## Mus musculus Efnb3 – Ephrin-B3

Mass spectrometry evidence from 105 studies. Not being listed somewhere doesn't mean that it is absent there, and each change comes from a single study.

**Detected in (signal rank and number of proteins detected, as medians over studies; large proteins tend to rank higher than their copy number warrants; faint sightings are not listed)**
  cerebrospinal fluid: no. 250 of 1100 (7 studies, 200 to 350)
  cortex: no. 1200 of 6700 (1 study)
  midbrain: no. 1300 of 5100 (1 study)
  primary neurons: no. 2400 of 9200 (1 study)
  hypothalamus: no. 2100 of 6200 (6 studies, 1400 to 2400)
  spinal cord: no. 2000 of 5300 (2 studies, 1400 to 2700)
  thalamus: no. 2800 of 8800 (1 study)
  corpus callosum: no. 2200 of 5100 (2 studies, 1800 to 2700)
  hippocampal neurons: no. 2700 of 7300 (2 studies, 2500 to 2900)
  ventral tegmental area: no. 1900 of 3200 (1 study)
  cortical neurons: no. 2800 of 6500 (4 studies, 2200 to 5000)
  brain: no. 2800 of 6000 (25 studies, middle half 2300 to 3500)
  hippocampus: no. 2700 of 5500 (19 studies, middle half 2300 to 2900)
  frontal cortex: no. 2500 of 4200 (1 study)
  cardiac outflow tract: no. 3100 of 6200 (1 study)
  striatum: no. 3100 of 5700 (7 studies, 1500 to 4000)
  cerebral cortex: no. 3400 of 6800 (6 studies, 2900 to 4400)
  cerebellum: no. 3600 of 6500 (4 studies, 3000 to 4000)
  right ventricle: no. 3100 of 4800 (2 studies, 2900 to 3400)
  dentate gyrus: no. 3100 of 4700 (1 study)
  astrocytes: no. 3600 of 6200 (1 study)
  nucleus accumbens: no. 3400 of 5400 (1 study)
  neural progenitor cells: no. 3700 of 6300 (1 study)
  heart: no. 3300 of 4900 (7 studies, 2100 to 3900)
  prefrontal cortex: no. 3800 of 6200 (3 studies, 2900 to 4200)
  neocortex: no. 3500 of 5100 (1 study)
  sciatic nerve: no. 4500 of 7000 (3 studies, 4100 to 4900)
  liver: no. 6900 of 11000 (1 study)
  kidney: no. 7300 of 11000 (1 study)

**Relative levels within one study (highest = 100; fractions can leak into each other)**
  brain 100, liver 28, kidney 23
  dorsal spinal cord 100, sciatic nerve 7

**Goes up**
  Rbm20 knockout vs wild type — NP-40 soluble fraction of left ventricles of 14-17 week old mice — 1.6-fold (n=4)
  P0 vs E17 — neocortex lysate of CD-1 mice — 1.5-fold (n=3)
  14-week-old vs 4-week-old females — sciatic nerve of C57BL/6J mice — 1.7-fold (n=3)

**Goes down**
  4 weeks vs 1 week of age — brain of C57BL/6J mice — 2.4-fold (n=9)
  lysolecithin lesion at 7 dpi vs no injection — corpus callosum of mice — 1.5-fold (n=4)
  lysolecithin lesion at 14 dpi vs no injection — corpus callosum of mice — 1.7-fold (n=5)
  cyclopiazonic acid (36 h) vs untreated — cranial motor neurons induced from mouse embryonic stem cells — 1.5-fold (n=2)
  heterozygous Chchd10 mutant knock-in vs wild type — heart tissue of mice — 1.9-fold (n=4)
  Pkp2 conditional knockout vs control — right ventricle of mice — 2-fold (n=5)
  spared nerve injury vs sham surgery, 14 days after — sciatic nerve of 4-week-old male mice — 1.7-fold (n=6)

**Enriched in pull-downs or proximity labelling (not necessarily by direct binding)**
  anti-IgLON5 antibody-induced IgLON5 cluster proximity labeling vs control IgG labeling — primary hippocampal neurons from wild-type neonatal mice cultured to DIV12, biotinylated by antibody-guided proximity labeling — 3.2-fold (n=4)

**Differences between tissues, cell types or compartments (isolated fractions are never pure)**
  brain capillary fraction vs whole brain lysate — Mus musculus — 4.2-fold lower (n=4)
  isolated brain endothelial cells vs full brain tissue — Mus musculus — quantified only in Full brain (n=4)
  dorsal spinal cord vs dorsal root ganglia — Mus musculus — quantified only in Spinal cord (n=6)
  kidney vs brain — Mus musculus — 4.4-fold lower (n=2)
  liver vs brain — Mus musculus — 3.7-fold lower (n=2)